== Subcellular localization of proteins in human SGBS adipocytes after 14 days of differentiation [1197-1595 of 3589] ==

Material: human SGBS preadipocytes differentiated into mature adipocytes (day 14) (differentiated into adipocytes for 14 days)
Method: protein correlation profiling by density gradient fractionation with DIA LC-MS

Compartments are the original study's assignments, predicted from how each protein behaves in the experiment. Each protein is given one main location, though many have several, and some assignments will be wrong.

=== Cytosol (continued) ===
Gene name,Protein id,Note
TTC39C,Q8N584,
TTC9C,Q8N5M4,
TTLL12,Q14166,
TTPAL,Q9BTX7,
TUBA1B,P68363,
TUBA1C,Q9BQE3,
TUBA3C,P0DPH7,
TUBA8,Q9NY65,
TUBB,P07437,
TUBB2A,Q13885,
TUBB3,Q13509,
TUBB4B,P68371,
TUBB6,Q9BUF5,
TUSC1,Q2TAM9,
TXN,P10599,
TXNDC17,Q9BRA2,
TXNL4A,P83876,annotated in UniProt as nucleus
TYMP,P19971,
UAP1L1,Q3KQV9,
UBA1,P22314,
UBA2,Q9UBT2,
UBA3,Q8TBC4,
UBA5,Q9GZZ9,
UBA7,P41226,
UBAC1,Q9BSL1,
UBE2A,A0A0D9SG71,
UBE2F,Q969M7,
UBE2G1,P62253,
UBE2H,P62256,
UBE2K,P61086,
UBE2L3,P68036,
UBE2M,P61081,
UBE2N,P61088,
UBE2Q1,Q7Z7E8,
UBE2R2,Q712K3,
UBL4A,P11441,
UBL7,Q96S82,
UBLCP1,Q8WVY7,annotated in UniProt as nucleus
UBQLN2,Q9UHD9,
UBR2,Q8IWV8,annotated in UniProt as nucleus and chromosome
UBR3,Q6ZT12,annotated in UniProt as membrane
UBXN1,Q04323,
UBXN2A,P68543,
UBXN7,O94888,annotated in UniProt as nucleus
UCHL1,P09936,
UCHL3,P15374,
UCKL1,Q9NWZ5,
UEVLD,Q8IX04,
UFD1,Q92890,
UFM1,P61960,
UGDH,O60701,
UNC13B,A0A1B0GUS7,
UNC45A,A0A1W2PNX8,
UPRT,Q96BW1,
UROD,A0A494C0Q8,
USP13,Q92995,
USP19,O94966,annotated in UniProt as endoplasmic reticulum
USP22,Q9UPT9,
USP4,Q13107,
USP47,Q96K76,
VASP,P50552,
VAT1L,Q9HCJ6,
VBP1,P61758,
VCL,P18206,
VGLL4,Q14135,annotated in UniProt as nucleus
VIPAS39,Q9H9C1,
VIRMA,Q69YN4,
VPS13A,Q96RL7,
VPS25,Q9BRG1,
VPS36,Q86VN1,
VPS37A,Q8NEZ2,annotated in UniProt as late endosome membrane and nucleus
VPS4A,Q9UN37,
VPS4B,O75351,annotated in UniProt as late endosome membrane
VTA1,A0A087WY55,
VWA5A,O00534,
WARS1,P23381,
WASH2P,Q6VEQ5,
WASL,O00401,
WBP2,Q969T9,
WDR1,O75083,
WDR13,A0A087X091,
WDR37,A0A3B3IT47,
WDR45,A0A0U1RR06,
WDR73,Q6P4I2,
WIPI1,Q5MNZ9,
WNT5A,P41221,annotated in UniProt as secreted and extracellular space
XPNPEP1,Q9NQW7,
XPO1,O14980,
XPO4,Q9C0E2,
XPO6,Q96QU8,
XPOT,O43592,
YAP1,P46937,
YARS1,P54577,
YKT6,O15498,
YWHAE,P62258,
YWHAG,P61981,
YWHAH,Q04917,
YWHAQ,P27348,
YWHAZ,P63104,
YY1,P25490,annotated in UniProt as nucleus
ZC3H13,Q5T200,annotated in UniProt as nucleus and nucleoplasm
ZC3HAV1L,Q96H79,
ZC3HC1,Q86WB0,annotated in UniProt as nucleus
ZFP36L1,Q07352,
ZFYVE16,Q7Z3T8,
ZFYVE9,O95405,
ZNF428,Q96B54,
ZNRF1,Q8ND25,
ZPR1,O75312,
ZRANB2,O95218,annotated in UniProt as nucleus
ZYG11B,Q9C0D3,
ZYX,Q15942,

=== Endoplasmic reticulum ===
Gene name,Accession,Note
A0A087WZ62,A0A087WZ62,
A0A2R8Y3M9,A0A2R8Y3M9,
ABCD4,O14678,
ABHD12,Q8N2K0,
ABHD16A,A0A0G2JJD3,
ABHD6,Q9BV23,annotated in UniProt as late endosome membrane and lysosome
ACSL1,P33121,
ACSL3,O95573,
ACSL5,Q9ULC5,
ADAM10,O14672,annotated in UniProt as cell membrane and Golgi
ADAM17,P78536,annotated in UniProt as cell membrane
ADPGK,Q9BRR6,annotated in UniProt as secreted
AGO1,A0A6I8PTZ8,
AGO2,Q9UKV8,annotated in UniProt as cytoplasm and p-body
AGO3,Q9H9G7,annotated in UniProt as cytoplasm and p-body
AGPAT2,O15120,
ALDH3A2,A0A5F9ZHN9,
ALG1,Q9BT22,
ALG11,Q2TAA5,
ALG12,Q9BV10,
ALG13,A0A087WTT9,
ALG14,Q96F25,
ALG2,Q9H553,
ALG3,Q92685,
AMFR,Q9UKV5,
ANKLE2,Q86XL3,
ANO10,Q9NW15,annotated in UniProt as cell membrane
ANTXR1,Q9H6X2,annotated in UniProt as cell membrane and cell projection
APMAP,Q9HDC9,
ARL6IP1,Q15041,
ARL6IP5,O75915,
ARSD,P51689,annotated in UniProt as lysosome
ASB6,Q9NWX5,annotated in UniProt as cytoplasm
ASPH,Q12797,
ATL2,Q8NHH9,
ATL3,Q6DD88,
ATP13A1,Q9HD20,
ATP2A1,O14983,
ATP2A2,P16615,
ATP6AP1,Q15904,
ATRN,O75882,annotated in UniProt as cell membrane and secreted
ATXN2L,Q8WWM7,
B3GLCT,Q6Y288,
B4GAT1,O43505,annotated in UniProt as Golgi
BCAP31,P51572,
BNIP1,Q12981,
BOK,Q9UMX3,
BRI3,O95415,annotated in UniProt as lysosome and cytoplasm
BTD,P43251,annotated in UniProt as secreted and extracellular space
C19orf25,Q9UFG5,
C3,P01024,annotated in UniProt as secreted and cell surface
C6orf120,Q7Z4R8,annotated in UniProt as secreted
CACNG6,Q9BXT2,annotated in UniProt as cell membrane
CALR,P27797,
CALU,O43852,
CAMLG,P49069,
CANX,P27824,
CAPRIN1,Q14444,annotated in UniProt as cytoplasm and cytoplasmic ribonucleoprotein granule
CCDC47,Q96A33,
CDIPT,O14735,
CDK5RAP3,Q96JB5,
CDS2,O95674,
CERS2,Q5SZE1,
CES2,O00748,
CHID1,Q9BWS9,annotated in UniProt as secreted and lysosome
CHPF,Q8IZ52,annotated in UniProt as Golgi and cytoplasm
CKAP4,Q07065,
CKAP5,Q14008,annotated in UniProt as cytoplasm and cytoskeleton
CLCC1,A0A6Q8PEZ7,
CLCN7,P51798,annotated in UniProt as lysosome
CLGN,O14967,
CLN3,A0A1B0GV71,
CLPTM1L,Q96KA5,
CNIH4,Q9P003,
CNOT10,Q9H9A5,annotated in UniProt as cytoplasm and nucleus
CNOT3,O75175,annotated in UniProt as cytoplasm and nucleus
CNPY3,Q9BT09,
CNPY4,Q8N129,annotated in UniProt as secreted
CNST,Q6PJW8,annotated in UniProt as cell membrane and Golgi
COL3A1,P02461,annotated in UniProt as secreted and extracellular space
COL5A2,P05997,annotated in UniProt as secreted and extracellular space
COL5A3,P25940,annotated in UniProt as secreted and extracellular space
COLGALT1,Q8NBJ5,
COMT,P21964,annotated in UniProt as cytoplasm and cell membrane
CPSF1,Q10570,annotated in UniProt as nucleus and nucleoplasm
CRELD1,Q96HD1,
CRELD2,Q6UXH1,
CRTAP,O75718,annotated in UniProt as secreted and extracellular space
CYB5A,P00167,
CYB5B,O43169,annotated in UniProt as mitochondrion
CYB5D2,Q8WUJ1,annotated in UniProt as secreted
CYB5R3,P00387,
CYP20A1,Q6UW02,
CYP2U1,Q7Z449,
CYP4F22,Q6NT55,
CYP51A1,Q16850,
DCAKD,Q8WVC6,
DDOST,A0A0C4DGS1,
DDRGK1,Q96HY6,
DDX1,Q92499,annotated in UniProt as nucleus and cytoplasm
DEGS1,O15121,
DERL2,Q9GZP9,
DGAT1,O75907,
DHCR24,Q15392,
DHCR7,Q9UBM7,
DHRS7B,A0A0C4DGQ8,
DMPK,Q09013,
DMXL2,Q8TDJ6,annotated in UniProt as cytoplasmic vesicle and secretory vesicle
DNAJB11,Q9UBS4,
DNAJB12,Q9NXW2,
DNAJC10,Q8IXB1,
DNAJC25,Q9H1X3,
DNAJC3,Q13217,
DPAGT1,A0A1W2PPC6,
DPM1,O60762,
DPM3,Q9P2X0,
DPY19L1,A0A1B0GW05,
DUS4L-BCAP29,A0A669KAY5,
EBP,Q15125,
EDEM2,Q9BV94,
EDEM3,Q9BZQ6,
EDF1,O60869,annotated in UniProt as cytoplasm and nucleus
EIF2AK3,Q9NZJ5,
EIF4E2,O60573,annotated in UniProt as cytoplasm and p-body
ELOVL5,Q9NYP7,
EMC1,Q8N766,
EMC10,Q5UCC4,
EMC2,Q15006,
EMC3,Q9P0I2,
EMC4,Q5J8M3,
EMC7,Q9NPA0,
EMC8,O43402,
EMD,P50402,annotated in UniProt as nucleus
ENDOD1,O94919,annotated in UniProt as secreted
ENTPD5,O75356,
EPHX1,P07099,
ERLEC1,Q96DZ1,
ERMP1,Q7Z2K6,
ERO1A,Q96HE7,
ERP29,P30040,
ERP44,Q9BS26,
ESYT1,Q9BSJ8,
ESYT2,A0A499FIX8,
EVC,P57679,annotated in UniProt as cell membrane and cytoplasm
FADS2,O95864,
FADS3,Q9Y5Q0,
FAF2,Q96CS3,
FAM120C,Q9NX05,
FAM193A,P78312,
FAM241A,Q8N8J7,
FAM8A1,Q9UBU6,
FAM98A,Q8NCA5,
FKBP10,Q96AY3,
FKBP11,Q9NYL4,
FKBP14,Q9NWM8,
FKBP2,A0A494C1N0,
FKBP9,O95302,
FNDC3B,Q53EP0,
FXR2,P51116,annotated in UniProt as cytoplasm and cytoplasmic ribonucleoprotein granule
G3BP1,Q13283,annotated in UniProt as cytoplasm and cytosol
G3BP2,Q9UN86,annotated in UniProt as cytoplasm and stress granule
GCN1,Q92616,annotated in UniProt as cytoplasm
GDE1,Q9NZC3,annotated in UniProt as cell membrane and cytoplasmic vesicle membrane
GGCX,P38435,
GHDC,Q8N2G8,
GIGYF2,Q6Y7W6,
GPAA1,O43292,
GPAT3,Q53EU6,
GPAT4,Q86UL3,
GPR155,A0A087WXK4,
GPX7,Q96SL4,annotated in UniProt as secreted
GPX8,Q8TED1,
GRAMD2B,Q96HH9,
GRAMD4,Q6IC98,
GXYLT1,Q4G148,
GYPC,P04921,annotated in UniProt as cell membrane
GYS1,P13807,
H6PD,O95479,
HACD2,Q6Y1H2,
HACD3,Q9P035,
HERPUD2,Q9BSE4,
HM13,Q8TCT9,
HMGCR,P04035,
HMOX1,P09601,
HPCAL1,P37235,
HSD11B1,A0A0A0MQV1,
HSD17B12,Q53GQ0,
HSP90B1,P14625,
HSPA13,P48723,
HSPA5,P11021,
IBTK,Q9P2D0,annotated in UniProt as cytoplasm and membrane
IKBIP,Q70UQ0,
INO80,Q9ULG1,annotated in UniProt as cytoplasm and nucleus
INPP5K,Q9BT40,
ITPR1,A0A3B3ITU8,
ITPR2,Q14571,
KDSR,Q06136,
KTN1,Q86UP2,
LAMA2,P24043,annotated in UniProt as secreted and extracellular space
LAMTOR5,O43504,annotated in UniProt as lysosome and cytoplasm
LARP4,Q71RC2,annotated in UniProt as cytoplasm and stress granule
LARP4B,Q92615,annotated in UniProt as cytoplasm and cytosol
LBR,Q14739,
LCLAT1,Q6UWP7,
LEMD2,Q8NC56,annotated in UniProt as nucleus and cytoplasm
LIG3,P49916,annotated in UniProt as mitochondrion and nucleus
LMF1,Q96S06,
LMF2,Q9BU23,
LPCAT1,Q8NF37,
LPCAT2,Q7L5N7,
LPCAT3,Q6P1A2,
LPGAT1,Q92604,
LRIG1,Q96JA1,annotated in UniProt as cell membrane
LRPAP1,P30533,
LSS,P48449,
LTAP1,A0A1W2PQP6,
MAGT1,A0A087WU53,
MANBAL,Q9NQG1,
MANF,P55145,
MBOAT7,Q96N66,
MEGF8,Q7Z7M0,
MESD,Q14696,
MEST,Q5EB52,
MFSD1,A0A494C105,
MFSD10,Q14728,annotated in UniProt as nucleus and cell membrane
MFSD12,Q6NUT3,annotated in UniProt as melanosome membrane and lysosome
MFSD9,Q8NBP5,
MIA2,Q96PC5,
MIA3,Q5JRA6,
MINPP1,Q9UNW1,
MLEC,Q14165,
MMGT1,Q8N4V1,
MOGS,Q13724,
MOSPD2,Q8NHP6,
MPDU1,O75352,
MSI2,A0A6Q8PF05,
MSMO1,Q15800,
MSRB3,Q8IXL7,
MTDH,Q86UE4,
MXRA7,P84157,
MYDGF,Q969H8,
MYH14,Q7Z406,
NCLN,Q969V3,
NENF,Q9UMX5,
NFXL1,Q6ZNB6,
NOMO2,Q5JPE7,
NPR1,P16066,
NPR2,P20594,annotated in UniProt as cell membrane
NUFIP2,Q7Z417,annotated in UniProt as nucleus and cytoplasm
ODR4,Q5SWX8,
OS9,Q13438,
OSBPL8,Q9BZF1,
P3H1,Q32P28,
P4HA1,P13674,
P4HB,P07237,
PARP16,Q8N5Y8,
PBXIP1,Q96AQ6,annotated in UniProt as cytoplasm and cytoskeleton
PCYOX1,Q9UHG3,annotated in UniProt as lysosome
PDIA3,P30101,
PDIA4,P13667,
PDIA5,Q14554,
PDIA6,Q15084,
PDZD8,Q8NEN9,
PEX11B,O96011,annotated in UniProt as peroxisome
PGAP1,Q75T13,
PGRMC1,O00264,
PGRMC2,O15173,
PIGG,Q5H8A4,
PIGK,Q92643,
PIGO,Q8TEQ8,
PIGS,Q96S52,
PIGT,Q969N2,
PIGU,Q9H490,
PIP4P1,Q86T03,annotated in UniProt as late endosome membrane and lysosome
PIP4P2,Q8N4L2,annotated in UniProt as late endosome membrane and lysosome
PLOD2,O00469,
PLOD3,O60568,
PLXNA2,O75051,annotated in UniProt as cell membrane
PLXNA3,P51805,annotated in UniProt as cell membrane
POFUT1,Q9H488,
POGLUT1,Q8NBL1,
POGLUT3,Q7Z4H8,
POMGNT2,Q8NAT1,
PON2,A0A0J9YXF2,
POR,P16435,
PPIB,P23284,
PPIC,P45877,annotated in UniProt as cytoplasm